## Felis catus GSTK1, DSBA-like thioredoxin domain-containing protein

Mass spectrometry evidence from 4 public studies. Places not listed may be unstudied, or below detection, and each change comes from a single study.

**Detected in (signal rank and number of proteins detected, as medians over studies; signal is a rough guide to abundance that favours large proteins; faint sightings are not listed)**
- heart [no. 44 of 530 (1 study)]
- oocytes [no. 220 of 3200 (1 study)]
- renal medulla [no. 230 of 2400 (1 study)]
- renal cortex [no. 250 of 2600 (1 study)]
- skeletal muscle [no. 370 of 2100 (1 study)]